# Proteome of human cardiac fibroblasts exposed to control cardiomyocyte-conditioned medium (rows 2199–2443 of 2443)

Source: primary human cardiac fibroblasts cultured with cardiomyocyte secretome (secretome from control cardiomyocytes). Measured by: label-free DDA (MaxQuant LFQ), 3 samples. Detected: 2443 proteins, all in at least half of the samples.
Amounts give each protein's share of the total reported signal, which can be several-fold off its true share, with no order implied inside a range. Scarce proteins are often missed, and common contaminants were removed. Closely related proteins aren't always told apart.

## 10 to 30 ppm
* ACACA – Acetyl-CoA carboxylase 1
* CARS2 – Probable cysteine--tRNA ligase, mitochondrial
* COMMD4 – COMM domain-containing protein 4
* DPY19L1 – Protein C-mannosyl-transferase DPY19L1
* FIP1L1 – Pre-mRNA 3'-end-processing factor FIP1
* GMDS – GDP-mannose 4,6 dehydratase
* HDHD2 – Haloacid dehalogenase-like hydrolase domain-containing protein 2
* IFIT5 – Interferon-induced protein with tetratricopeptide repeats 5
* ISOC1 – Isochorismatase domain-containing protein 1
* LUC7L3 – Luc7-like protein 3
* MRPL49 – Large ribosomal subunit protein mL49
* MSMO1 – Methylsterol monooxygenase 1
* NAT10 – RNA cytidine acetyltransferase
* NUP107 – Nuclear pore complex protein Nup107
* PACSIN3 – Protein kinase C and casein kinase substrate in neurons protein 3
* PARP14 – Protein mono-ADP-ribosyltransferase PARP14
* PLEKHO2 – Pleckstrin homology domain-containing family O member 2
* PPM1A – Protein phosphatase 1A
* PPP1R11 – E3 ubiquitin-protein ligase PPP1R11
* RRS1 – Ribosome biogenesis regulatory protein homolog
* SEH1L – Nucleoporin SEH1
* SIL1 – Nucleotide exchange factor SIL1
* SKP1 – S-phase kinase-associated protein 1
* TBCE – Tubulin-specific chaperone E
* TMED1 – Transmembrane emp24 domain-containing protein 1

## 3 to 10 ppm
* AACS – Acetoacetyl-CoA synthetase
* AASDHPPT – L-aminoadipate-semialdehyde dehydrogenase-phosphopantetheinyl transferase
* ABRAXAS2 – BRISC complex subunit Abraxas 2
* ACADSB – Short/branched chain specific acyl-CoA dehydrogenase, mitochondrial
* ACSS2 – Acetyl-coenzyme A synthetase, cytoplasmic
* ADISSP – Adipose-secreted signaling protein
* AKT2 – RAC-beta serine/threonine-protein kinase
* APP – Amyloid-beta precursor protein
* ARFGEF1 – Brefeldin A-inhibited guanine nucleotide-exchange protein 1
* ARFIP2 – Arfaptin-2
* ARHGEF17 – Rho guanine nucleotide exchange factor 17
* ARMCX3 – Armadillo repeat-containing X-linked protein 3
* ASAP1 – Arf-GAP with SH3 domain, ANK repeat and PH domain-containing protein 1
* ASCC1 – Activating signal cointegrator 1 complex subunit 1
* ATAD1 – Outer mitochondrial transmembrane helix translocase
* ATG5 – Autophagy protein 5
* BABAM1 – BRISC and BRCA1-A complex member 1
* BASP1 – Brain acid soluble protein 1
* BCL2L13 – Bcl-2-like protein 13
* BUD31 – Protein BUD31 homolog
* C11orf68 – UPF0696 protein C11orf68
* CALHM5 – Calcium homeostasis modulator protein 5
* CBFB – Core-binding factor subunit beta
* CC2D1A – Coiled-coil and C2 domain-containing protein 1A
* CCDC25 – Coiled-coil domain-containing protein 25
* CD2AP – CD2-associated protein
* CEMIP – Cell migration-inducing and hyaluronan-binding protein
* CEMIP2 – Cell surface hyaluronidase CEMIP2
* CERCAM – Inactive glycosyltransferase 25 family member 3
* CERS2 – Ceramide synthase 2
* CFH – Complement factor H
* CHERP – Calcium homeostasis endoplasmic reticulum protein
* CISD1 – CDGSH iron-sulfur domain-containing protein 1
* CLASP1 – CLIP-associating protein 1
* CLMP – CXADR-like membrane protein
* CNBP – CCHC-type zinc finger nucleic acid binding protein
* CNRIP1 – CB1 cannabinoid receptor-interacting protein 1
* COG2 – Conserved oligomeric Golgi complex subunit 2
* COG5 – Conserved oligomeric Golgi complex subunit 5
* COL16A1 – Collagen alpha-1(XVI) chain
* COMMD1 – COMM domain-containing protein 1
* CORO7 – Coronin-7
* COX20 – Cytochrome c oxidase assembly protein COX20, mitochondrial
* CTNNBL1 – Beta-catenin-like protein 1
* DAP3 – Small ribosomal subunit protein mS29
* DAPK3 – Death-associated protein kinase 3
* DCUN1D1 – DCN1-like protein 1
* DCXR – L-xylulose reductase
* DDX50 – ATP-dependent RNA helicase DDX50
* DENND10/DENND10P1 – DENN domain-containing protein 10
* DNAJC9 – DnaJ homolog subfamily C member 9
* DNASE2 – Deoxyribonuclease-2-alpha
* DTX3L – E3 ubiquitin-protein ligase DTX3L
* DYSF – Dysferlin
* EBNA1BP2 – Probable rRNA-processing protein EBP2
* EEFSEC – Selenocysteine-specific elongation factor
* EFL1 – Elongation factor-like GTPase 1
* EHBP1L1 – EH domain-binding protein 1-like protein 1
* EMC3 – ER membrane protein complex subunit 3
* EMC8 – ER membrane protein complex subunit 8
* EML3 – Echinoderm microtubule-associated protein-like 3
* EOGT – EGF domain-specific O-linked N-acetylglucosamine transferase
* EPM2AIP1 – EPM2A-interacting protein 1
* EPS15L1 – Epidermal growth factor receptor substrate 15-like 1
* EXOC3 – Exocyst complex component 3
* FMR1 – Fragile X messenger ribonucleoprotein 1
* FTO – Alpha-ketoglutarate-dependent dioxygenase FTO
* GALC – Galactocerebrosidase
* GFM1 – Elongation factor G, mitochondrial
* GIGYF2 – GRB10-interacting GYF protein 2
* GNL1 – Guanine nucleotide-binding protein-like 1
* GOLM2 – Protein GOLM2
* GPAA1 – GPI-anchor transamidase component GPAA1
* GSTZ1 – Maleylacetoacetate isomerase
* HECTD3 – E3 ubiquitin-protein ligase HECTD3
* HHIP – Hedgehog-interacting protein
* HNRNPLL – Heterogeneous nuclear ribonucleoprotein L-like
* IGFBP3 – Insulin-like growth factor-binding protein 3
* INPPL1 – Phosphatidylinositol 3,4,5-trisphosphate 5-phosphatase 2
* IRF2BPL – Probable E3 ubiquitin-protein ligase IRF2BPL
* ISYNA1 – Inositol-3-phosphate synthase 1
* ITPR2 – Inositol 1,4,5-trisphosphate-gated calcium channel ITPR2
* LCMT1 – Leucine carboxyl methyltransferase 1
* MAGED1 – Melanoma-associated antigen D1
* MAK16 – Protein MAK16 homolog
* MAVS – Mitochondrial antiviral-signaling protein
* MCAM – Cell surface glycoprotein MUC18
* MCCC1 – Methylcrotonoyl-CoA carboxylase subunit alpha, mitochondrial
* MICU2 – Calcium uptake protein 2, mitochondrial
* MME – Neprilysin
* MMS19 – MMS19 nucleotide excision repair protein homolog
* MPC2 – Mitochondrial pyruvate carrier 2
* MRE11 – Double-strand break repair protein MRE11
* MRPL14 – Large ribosomal subunit protein uL14m
* MRPL17 – Large ribosomal subunit protein bL17m
* MRPL21 – Large ribosomal subunit protein bL21m
* MRPL46 – Large ribosomal subunit protein mL46
* MRPL47 – Large ribosomal subunit protein uL29m
* MRPL53 – Large ribosomal subunit protein mL53
* MRPL54 – Large ribosomal subunit protein mL54
* MRPS18A – Large ribosomal subunit protein mL66
* MRPS23 – Small ribosomal subunit protein mS23
* MRPS35 – Small ribosomal subunit protein mS35
* MT-ND5 – NADH-ubiquinone oxidoreductase chain 5
* MTCH1 – Mitochondrial carrier homolog 1
* MYD88 – Myeloid differentiation primary response protein MyD88
* MYO5A – Unconventional myosin-Va
* NAV1 – Neuron navigator 1
* NELFB – Negative elongation factor B
* NFIX – Nuclear factor 1 X-type
* NHERF1 – Na(+)/H(+) exchange regulatory cofactor NHE-RF1
* NHLRC2 – NHL repeat-containing protein 2
* NOL6 – Nucleolar protein 6
* NOL9 – Polynucleotide 5'-hydroxyl-kinase NOL9
* NR3C1 – Glucocorticoid receptor
* NT5C – 5'(3')-deoxyribonucleotidase, cytosolic type
* NT5DC1 – 5'-nucleotidase domain-containing protein 1
* NT5DC3 – 5'-nucleotidase domain-containing protein 3
* NXF1 – Nuclear RNA export factor 1
* OGT – UDP-N-acetylglucosamine--peptide N-acetylglucosaminyltransferase 110 kDa subunit
* OS9 – Protein OS-9
* PACS1 – Phosphofurin acidic cluster sorting protein 1
* PCCA – Propionyl-CoA carboxylase alpha chain, mitochondrial
* PCID2 – PCI domain-containing protein 2
* PCYOX1L – Prenylcysteine oxidase 1-like
* PEAK1 – Inactive tyrosine-protein kinase PEAK1
* PES1 – Pescadillo homolog
* PEX14 – Peroxisomal membrane protein PEX14
* PIEZO1 – Piezo-type mechanosensitive ion channel component 1
* PIK3C2A – Phosphatidylinositol 4-phosphate 3-kinase C2 domain-containing subunit alpha
* PKN1 – Serine/threonine-protein kinase N1
* PLPP1 – Phospholipid phosphatase 1
* PLXDC2 – Plexin domain-containing protein 2
* POLDIP2 – Polymerase delta-interacting protein 2
* POLR1C – DNA-directed RNA polymerases I and III subunit RPAC1
* POLR2A – DNA-directed RNA polymerase II subunit RPB1
* PPIG – Peptidyl-prolyl cis-trans isomerase G
* PPP1R12C – Protein phosphatase 1 regulatory subunit 12C
* PPP1R14A – Protein phosphatase 1 regulatory subunit 14A
* PPP4R1 – Serine/threonine-protein phosphatase 4 regulatory subunit 1
* PPP6R1 – Serine/threonine-protein phosphatase 6 regulatory subunit 1
* PPP6R3 – Serine/threonine-protein phosphatase 6 regulatory subunit 3
* PRP4K – Serine/threonine-protein kinase PRP4 homolog
* PRPSAP1 – Phosphoribosyl pyrophosphate synthase-associated protein 1
* PSAP – Prosaposin
* PTCD3 – Small ribosomal subunit protein mS39
* PTPN14 – Tyrosine-protein phosphatase non-receptor type 14
* PYCARD – Apoptosis-associated speck-like protein containing a CARD
* RAB27A – Ras-related protein Rab-27A
* RAB3B – Ras-related protein Rab-3B
* RAPH1 – Ras-associated and pleckstrin homology domains-containing protein 1
* RASA1 – Ras GTPase-activating protein 1
* RBM10 – RNA-binding protein 10
* RBM12 – RNA-binding protein 12
* RELCH – RAB11-binding protein RELCH
* RPS6KA3 – Ribosomal protein S6 kinase alpha-3
* RRP12 – RRP12-like protein
* SAP18 – Histone deacetylase complex subunit SAP18
* SART1 – U4/U6.U5 tri-snRNP-associated protein 1
* SCFD2 – Sec1 family domain-containing protein 2
* SCYL2 – SCY1-like protein 2
* SEC24B – Protein transport protein Sec24B
* SEPTIN10 – Septin-10
* SLAIN2 – SLAIN motif-containing protein 2
* SLC25A10 – Mitochondrial dicarboxylate carrier
* SLC25A22 – Mitochondrial glutamate carrier 1
* SLC27A4 – Long-chain fatty acid transport protein 4
* SLIT3 – Slit homolog 3 protein
* SMAD2 – Mothers against decapentaplegic homolog 2
* SMARCA4 – SWI/SNF-related matrix-associated actin-dependent regulator of chromatin subfamily A member 4
* SMC1A – Structural maintenance of chromosomes protein 1A
* SNW1 – SNW domain-containing protein 1
* SPNS1 – Protein spinster homolog 1
* SPR – Sepiapterin reductase
* SPRYD4 – SPRY domain-containing protein 4
* SRPK1 – SRSF protein kinase 1
* STK38 – Serine/threonine-protein kinase 38
* STRIP1 – Striatin-interacting protein 1
* STX18 – Syntaxin-18
* STX8 – Syntaxin-8
* STXBP2 – Syntaxin-binding protein 2
* SUN1 – SUN domain-containing protein 1
* SUPT6H – Transcription elongation factor SPT6
* SYNJ2 – Synaptojanin-2
* TACC1 – Transforming acidic coiled-coil-containing protein 1
* TBC1D15 – TBC1 domain family member 15
* TBC1D2 – TBC1 domain family member 2A
* TCF25 – Ribosome quality control complex subunit TCF25
* TEX10 – Testis-expressed protein 10
* TM9SF1 – Transmembrane 9 superfamily member 1
* TMED3 – Transmembrane emp24 domain-containing protein 3
* TRIP12 – E3 ubiquitin-protein ligase TRIP12
* TYMP – Thymidine phosphorylase
* U2SURP – U2 snRNP-associated SURP motif-containing protein
* UAP1L1 – UDP-N-acetylhexosamine pyrophosphorylase-like protein 1
* UBE4A – Ubiquitin conjugation factor E4 A
* USP39 – Ubiquitin carboxyl-terminal hydrolase 39
* USP47 – Ubiquitin carboxyl-terminal hydrolase 47
* VAMP2 – Vesicle-associated membrane protein 2
* VPS18 – Vacuolar protein sorting-associated protein 18 homolog
* VPS25 – Vacuolar protein-sorting-associated protein 25
* VPS26C – Vacuolar protein sorting-associated protein 26C
* VPS35L – VPS35 endosomal protein-sorting factor-like
* VPS36 – Vacuolar protein-sorting-associated protein 36
* VPS51 – Vacuolar protein sorting-associated protein 51 homolog
* WASH3P/WASH2P/WASHC1/… – Putative WAS protein family homolog 3
* WDR12 – Ribosome biogenesis protein WDR12
* WDR18 – WD repeat-containing protein 18
* WDR5 – WD repeat-containing protein 5
* YARS2 – Tyrosine--tRNA ligase, mitochondrial
* YTHDC2 – 3'-5' RNA helicase YTHDC2
* ZFR – Zinc finger RNA-binding protein

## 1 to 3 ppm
* BCR – Breakpoint cluster region protein
* KIDINS220 – Kinase D-interacting substrate of 220 kDa
* SMCHD1 – Structural maintenance of chromosomes flexible hinge domain-containing protein 1
* TBC1D10B – TBC1 domain family member 10B
* THOC2 – THO complex subunit 2
* TMEM201 – Transmembrane protein 201
* TNFAIP2 – Tumor necrosis factor alpha-induced protein 2
* WNK1 – Serine/threonine-protein kinase WNK1